SNX3 (PX domain-containing protein) in Gallus gallus [Q5ZIA3]

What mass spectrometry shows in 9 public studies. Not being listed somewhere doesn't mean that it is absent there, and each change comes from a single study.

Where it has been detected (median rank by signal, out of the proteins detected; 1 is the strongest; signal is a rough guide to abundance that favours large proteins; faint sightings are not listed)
  brain  #700 of 6300 (1 study)
  liver  #840 of 5300 (1 study)
  chondrogenic micromass culture  #910 of 5900 (1 study)
  DT40 cells  #1700 of 5100 (2 studies, 1500 to 1800)
  embryonic fibroblasts  #1200 of 2300 (1 study)
  midbrain  #2200 of 5800 (1 study)
  bursa of Fabricius (Gallus gallus with Reticuloendotheliosis virus)  #2500 of 5600 (1 study)

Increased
  chondrogenic micromass cultures from chicken embryonic limb bud chondroprogenitor cells; day 15 vs day 1 of chondrogenic culture: 2.5-fold (n=3)

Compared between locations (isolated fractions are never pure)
  Gallus gallus embryo cells; migrasomes (collagen) vs cell body: 1.4-fold lower (n=3)
  Gallus gallus embryo cells; migrasomes (trypsin) vs cell body: 1.5-fold lower (n=2)